# Macaca fascicularis C4b-binding protein alpha chain-like(predicted) (C4BPA)

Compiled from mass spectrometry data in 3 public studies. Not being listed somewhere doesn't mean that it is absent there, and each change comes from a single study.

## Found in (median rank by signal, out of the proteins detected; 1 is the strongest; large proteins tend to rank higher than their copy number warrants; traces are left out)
- sperm  rank 140 of 1500 (1 study)
- liver  rank 740 of 4300 (1 study)
- spinal cord  rank 2700 of 5200 (1 study)

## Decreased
- sperm of adult cynomolgus macaques | cryopreservation without AFP III vs fresh | 2.5× (n=3)